## fbxa-64 (F-box A protein), Caenorhabditis elegans

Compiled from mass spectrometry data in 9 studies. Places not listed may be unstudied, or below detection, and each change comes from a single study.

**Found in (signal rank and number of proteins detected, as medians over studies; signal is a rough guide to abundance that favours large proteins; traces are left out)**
- dauer larva  no. 1500 of 3100 (1 study)
- whole animal  no. 1500 of 2200 (1 study)
- whole organism  no. 2900 of 5100 (3 studies, 2400 to 3300)
- whole body  no. 3100 of 5100 (2 studies, 2800 to 3500)
- young adult  no. 3300 of 4900 (1 study)

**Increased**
- day 15 vs day 1 of adulthood, wild type, in whole adult C. elegans worms: 2.3× (n=4)

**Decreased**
- L3 larvae (exiting dauer) vs dauer larvae, in whole daf-2(e1370) mutant Caenorhabditis elegans larvae: 3.5× (n=3)